## Homo sapiens STK32B Serine/threonine-protein kinase 32B

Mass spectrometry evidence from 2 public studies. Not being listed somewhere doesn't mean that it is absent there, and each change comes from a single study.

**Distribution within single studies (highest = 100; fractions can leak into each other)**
* NALL-1 cells 100, 380 cells 100, COG-LL-355h cells 89, HAL-01 cells 80, down to TANOUE cells 8

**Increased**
* A-83-01 vs no inhibitor, both with TGFb [human LX2 hepatic stellate cells]: 2.4× (n=3)

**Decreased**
* TGFb vs serum-free medium alone [human LX2 hepatic stellate cells]: 3.8× (n=3)